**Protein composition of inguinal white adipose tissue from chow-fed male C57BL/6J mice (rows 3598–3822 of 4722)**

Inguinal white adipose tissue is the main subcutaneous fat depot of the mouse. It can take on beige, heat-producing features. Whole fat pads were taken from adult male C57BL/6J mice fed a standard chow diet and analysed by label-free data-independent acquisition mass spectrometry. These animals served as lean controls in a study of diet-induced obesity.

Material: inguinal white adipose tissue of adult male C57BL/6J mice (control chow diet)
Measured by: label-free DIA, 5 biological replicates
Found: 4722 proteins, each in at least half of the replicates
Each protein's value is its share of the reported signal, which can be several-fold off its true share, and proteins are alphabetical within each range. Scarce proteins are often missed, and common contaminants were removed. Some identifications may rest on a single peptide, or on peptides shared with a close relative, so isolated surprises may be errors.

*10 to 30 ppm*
Aak1 (AP2-associated protein kinase 1)
Ablim3 (Actin-binding LIM protein 3)
Acap1 (Arf-GAP with coiled-coil, ANK repeat and PH domain-containing protein 1)
Acss1 (Acetyl-coenzyme A synthetase 2-like, mitochondrial)
Afg3l1 (Mitochondrial inner membrane m-AAA protease component AFG3L1)
Ahcyl1 (S-adenosylhomocysteine hydrolase-like protein 1)
Akap10 (A-kinase anchor protein 10, mitochondrial)
Ampd1 (AMP deaminase 1)
App (Amyloid-beta precursor protein)
Arap1 (Arf-GAP with Rho-GAP domain, ANK repeat and PH domain-containing protein 1)
Arfgef2 (Brefeldin A-inhibited guanine nucleotide-exchange protein 2)
Arhgap29 (Rho GTPase-activating protein 29)
Arhgap30 (Rho GTPase-activating protein 30)
Arl15 (ADP-ribosylation factor-like protein 15)
Arl2bp (ADP-ribosylation factor-like protein 2-binding protein)
Arpc1a (Actin-related protein 2/3 complex subunit 1A)
Arr3 (Arrestin-C)
Atg16l1 (Autophagy-related protein 16-1)
Atxn7l3b (Ataxin-7-like protein 3B)
Bad (Bcl2-associated agonist of cell death)
Bdh2 (Dehydrogenase/reductase SDR family member 6)
Bloc1s3 (Biogenesis of lysosome-related organelles complex 1 subunit 3)
Bnip2 (BCL2/adenovirus E1B 19 kDa protein-interacting protein 2)
Casp9 (Caspase-9)
Cbl (E3 ubiquitin-protein ligase CBL)
Ccdc112 (Coiled-coil domain-containing protein 112)
Cd8b (T-cell surface glycoprotein CD8 beta chain)
Cdc34 (Ubiquitin-conjugating enzyme E2 R1)
Cep170 (Centrosomal protein of 170 kDa)
Chchd6 (MICOS complex subunit Mic25)
Ciao2a (Cytosolic iron-sulfur assembly component 2A)
Ciapin1 (Anamorsin)
Ckmt2 (Creatine kinase S-type, mitochondrial)
Cmah (Cytidine monophosphate-N-acetylneuraminic acid hydroxylase)
Cnnm3 (Metal transporter CNNM3)
Cog2 (Conserved oligomeric Golgi complex subunit 2)
Commd2 (COMM domain-containing protein 2)
Commd5 (COMM domain-containing protein 5)
Commd8 (COMM domain-containing protein 8)
Coq3 (Ubiquinone biosynthesis O-methyltransferase, mitochondrial)
Coq5 (2-methoxy-6-polyprenyl-1,4-benzoquinol methylase, mitochondrial)
Cox7a1 (Cytochrome c oxidase subunit 7A1, mitochondrial)
Cript (Cysteine-rich PDZ-binding protein)
Cul4a (Cullin-4A)
Cyld (Ubiquitin carboxyl-terminal hydrolase CYLD)
Dbr1 (Lariat debranching enzyme)
Dcun1d1 (DCN1-like protein 1)
Dcun1d4 (DCN1-like protein 4)
Ddx39a (ATP-dependent RNA helicase DDX39A)
Dr1 (Protein Dr1)
Drap1 (Dr1-associated corepressor)
Dsp (Desmoplakin)
Ece1 (Endothelin-converting enzyme 1)
Eefsec (Selenocysteine-specific elongation factor)
Eif2b1 (Translation initiation factor eIF2B subunit alpha)
Emb (Embigin)
Epn1 (Epsin-1)
Exosc4 (Exosome complex component RRP41)
Exosc5 (Exosome complex component RRP46)
Exosc6 (Exosome complex component MTR3)
Fau (Ubiquitin-like FUBI-ribosomal protein eS30 fusion protein)
Fcsk (L-fucose kinase)
Fen1 (Flap endonuclease 1)
Fer (Tyrosine-protein kinase Fer)
Fgd2 (FYVE, RhoGEF and PH domain-containing protein 2)
Fip1l1 (Pre-mRNA 3'-end-processing factor FIP1)
Fli1 (Friend leukemia integration 1 transcription factor)
Foxk1 (Forkhead box protein K1)
Fstl1 (Follistatin-related protein 1)
Fyn (Tyrosine-protein kinase Fyn)
Gapdhs (Glyceraldehyde-3-phosphate dehydrogenase, testis-specific)
Gbp5 (Guanylate-binding protein 5)
Ggh (Gamma-glutamyl hydrolase)
Ghdc (GH3 domain-containing protein)
Ghr (Growth hormone receptor)
Gne (Bifunctional UDP-N-acetylglucosamine 2-epimerase/N-acetylmannosamine kinase)
Gnl1 (Guanine nucleotide-binding protein-like 1)
Golga4 (Golgin subfamily A member 4)
Golga7 (Golgin subfamily A member 7)
Gopc (Golgi-associated PDZ and coiled-coil motif-containing protein)
Gpat4 (Glycerol-3-phosphate acyltransferase 4)
Gpc6 (Glypican-6)
Gtpbp1 (GTP-binding protein 1)
Hfe (Hereditary hemochromatosis protein homolog)
Hip1r (Huntingtin-interacting protein 1-related protein)
Hmgb3 (High mobility group protein B3)
Hycc2 (Hyccin 2)
Ilrun (Protein ILRUN)
Ints11 (Integrator complex subunit 11)
Irf9 (Interferon regulatory factor 9)
Itga2b (Integrin alpha-IIb)
Itgb7 (Integrin beta-7)
Kiaa0319l (Dyslexia-associated protein KIAA0319-like protein)
Kpna1 (Importin subunit alpha-5)
Larp4 (La-related protein 4)
Lgals7 (Galectin-7)
Lrrc8c (Volume-regulated anion channel subunit LRRC8C)
Lxn (Latexin)
Mag (Myelin-associated glycoprotein)
Masp1 (Mannan-binding lectin serine protease 1)
Mblac1 (Metallo-beta-lactamase domain-containing protein 1)
Mcm2 (DNA replication licensing factor MCM2)
Mcm6 (DNA replication licensing factor MCM6)
Mlf2 (Myeloid leukemia factor 2)
Mlst8 (Target of rapamycin complex subunit LST8)
Mocs3 (Adenylyltransferase and sulfurtransferase MOCS3)
Mov10 (Putative helicase MOV-10)
Mrpl28 (Large ribosomal subunit protein bL28m)
Mrps5 (Small ribosomal subunit protein uS5m)
Mybph (Myosin-binding protein H)
Mylk2 (Myosin light chain kinase 2, skeletal/cardiac muscle)
Naa10 (N-alpha-acetyltransferase 10)
Naca (Nascent polypeptide-associated complex subunit alpha, muscle-specific form)
Nat10 (RNA cytidine acetyltransferase)
Nes (Nestin)
Notch2 (Neurogenic locus notch homolog protein 2)
Nrbp1 (Nuclear receptor-binding protein)
Nrp2 (Neuropilin-2)
Ntan1 (Protein N-terminal asparagine amidohydrolase)
Ntaq1 (Protein N-terminal glutamine amidohydrolase)
Nubp2 (Cytosolic Fe-S cluster assembly factor NUBP2)
Nubpl (Iron-sulfur cluster transfer protein NUBPL)
Nudt13 (NAD(P)H pyrophosphatase NUDT13, mitochondrial)
Nudt21 (Cleavage and polyadenylation specificity factor subunit 5)
Numb (Protein numb homolog)
Nup58 (Nucleoporin p58/p45)
Osbpl8 (Oxysterol-binding protein-related protein 8)
Otulin (Ubiquitin thioesterase otulin)
P01680 (Ig kappa chain V-IV region S107B)
P04945 (Ig kappa chain V-VI region NQ2-6.1)
P2rx4 (P2X purinoceptor 4)
Pacsin3 (Protein kinase C and casein kinase II substrate protein 3)
Pank4 (4'-phosphopantetheine phosphatase)
Parn (Poly(A)-specific ribonuclease PARN)
Pdpr (Pyruvate dehydrogenase phosphatase regulatory subunit, mitochondrial)
Pelp1 (Proline-, glutamic acid- and leucine-rich protein 1)
Phlda3 (Pleckstrin homology-like domain family A member 3)
Plac9 (Placenta-specific protein 9)
Pnpt1 (Polyribonucleotide nucleotidyltransferase 1, mitochondrial)
Ppcdc (Phosphopantothenoylcysteine decarboxylase)
Ppp2r2d (Serine/threonine-protein phosphatase 2A 55 kDa regulatory subunit B delta isoform)
Prorsd1 (Prolyl-tRNA synthetase associated domain-containing protein 1)
Pros1 (Vitamin K-dependent protein S)
Prps2 (Ribose-phosphate pyrophosphokinase 2)
Prune2 (Protein prune homolog 2)
Pstpip1 (Proline-serine-threonine phosphatase-interacting protein 1)
Pten (Phosphatidylinositol 3,4,5-trisphosphate 3-phosphatase and dual-specificity protein phosphatase PTEN)
Ptgis (Prostacyclin synthase)
Ptp4a2/Ptp4a1 (Protein tyrosine phosphatase type IVA 2)
Pum1 (Pumilio homolog 1)
Rab12 (Ras-related protein Rab-12)
Rab23 (Ras-related protein Rab-23)
Rab24 (Ras-related protein Rab-24)
Rab30 (Ras-related protein Rab-30)
Rab3il1 (Guanine nucleotide exchange factor for Rab-3A)
Rbks (Ribokinase)
Rbm10 (RNA-binding protein 10)
Reep3 (Receptor expression-enhancing protein 3)
Reps1 (RalBP1-associated Eps domain-containing protein 1)
Rft1 (Man(5)GlcNAc(2)-PP-dolichol translocation protein RFT1)
Rint1 (RAD50-interacting protein 1)
Ripk3 (Receptor-interacting serine/threonine-protein kinase 3)
Rmc1 (Regulator of MON1-CCZ1 complex)
Rnaseh2a (Ribonuclease H2 subunit A)
Rnf130 (E3 ubiquitin-protein ligase RNF130)
Rps6ka1 (Ribosomal protein S6 kinase alpha-1)
Rps6kb2 (Ribosomal protein S6 kinase beta-2)
RTRAF (RNA transcription, translation and transport factor protein)
Sardh (Sarcosine dehydrogenase, mitochondrial)
Scaf4 (SR-related and CTD-associated factor 4)
Scamp2 (Secretory carrier-associated membrane protein 2)
Scamp3 (Secretory carrier-associated membrane protein 3)
Sdf4 (45 kDa calcium-binding protein)
Selenot (Thioredoxin reductase-like selenoprotein T)
Skic8 (Superkiller complex protein 8)
Slain2 (SLAIN motif-containing protein 2)
Slc25a42 (Mitochondrial coenzyme A transporter SLC25A42)
Slc25a51 (Mitochondrial nicotinamide adenine dinucleotide transporter SLC25A51)
Slc29a2 (Equilibrative nucleoside transporter 2)
Slc36a2 (Proton-coupled amino acid transporter 2)
Slc66a3 (Solute carrier family 66 member 3)
Smarca4 (SWI/SNF-related matrix-associated actin-dependent regulator of chromatin subfamily A member 4)
Smpd1 (Sphingomyelin phosphodiesterase)
Smpd4 (Sphingomyelin phosphodiesterase 4)
Smpdl3b (Acid sphingomyelinase-like phosphodiesterase 3b)
Snrpb2 (U2 small nuclear ribonucleoprotein B'')
Son (Protein SON)
Sphk2 (Sphingosine kinase 2)
Src (Proto-oncogene tyrosine-protein kinase Src)
Ssu72 (RNA polymerase II subunit A C-terminal domain phosphatase SSU72)
Stard5 (StAR-related lipid transfer protein 5)
Stau1 (Double-stranded RNA-binding protein Staufen homolog 1)
Stxbp5 (Syntaxin-binding protein 5)
Syne2 (Nesprin-2)
Tecpr1 (Tectonin beta-propeller repeat-containing protein 1)
Terf2ip (Telomeric repeat-binding factor 2-interacting protein 1)
Thoc3 (THO complex subunit 3)
Thoc5 (THO complex subunit 5 homolog)
Tktl1 (Transketolase-like protein 1)
Tlcd1 (TLC domain-containing protein 1)
Tmem205 (Transmembrane protein 205)
Tmem9b (Transmembrane protein 9B)
Tmsb4x (Thymosin beta-4)
Tor1a (Torsin-1A)
Trabd (TraB domain-containing protein)
Trappc2l (Trafficking protein particle complex subunit 2-like protein)
Trappc9 (Trafficking protein particle complex subunit 9)
Trip12 (E3 ubiquitin-protein ligase TRIP12)
Tspan31 (Tetraspanin-31)
Ube2g1 (Ubiquitin-conjugating enzyme E2 G1)
Ube4b (Ubiquitin conjugation factor E4 B)
Ubr1 (E3 ubiquitin-protein ligase UBR1)
Ucp1 (Mitochondrial brown fat uncoupling protein 1)
Ufc1 (Ubiquitin-fold modifier-conjugating enzyme 1)
Usf1 (Upstream stimulatory factor 1)
Ushbp1 (Harmonin-binding protein USHBP1)
Vps26c (Vacuolar protein sorting-associated protein 26C)
Wasl (Actin nucleation-promoting factor WASL)
Wdr13 (WD repeat-containing protein 13)
Wwp1 (NEDD4-like E3 ubiquitin-protein ligase WWP1)
Zap70 (Tyrosine-protein kinase ZAP-70)
Zc3h4 (Zinc finger CCCH domain-containing protein 4)
Zeb2 (Zinc finger E-box-binding homeobox 2)
Znf326 (DBIRD complex subunit ZNF326)
Zyg11b (Protein zyg-11 homolog B)